morc2, ATPase MORC2, Danio rerio

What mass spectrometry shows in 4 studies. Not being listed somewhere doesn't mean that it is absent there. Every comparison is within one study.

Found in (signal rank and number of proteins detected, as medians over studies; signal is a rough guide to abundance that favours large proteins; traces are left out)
sperm; #260 of 4700 (1 study)
atrium; #2800 of 5300 (1 study)
PAC2 cells; #3100 of 6400 (1 study)
ventricle; #3100 of 5000 (1 study)
larval trunk; #4000 of 5700 (1 study)

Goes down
day 14 (stationary phase) vs day 8 (exponential phase), in zebrafish PAC2 embryonic cell line cultured cells: 1.5x (n=4)
day 18 (early stationary phase) vs day 7 (mid-exponential phase), in zebrafish PAC2 embryonic cell line cultured cells: 1.6x (n=3)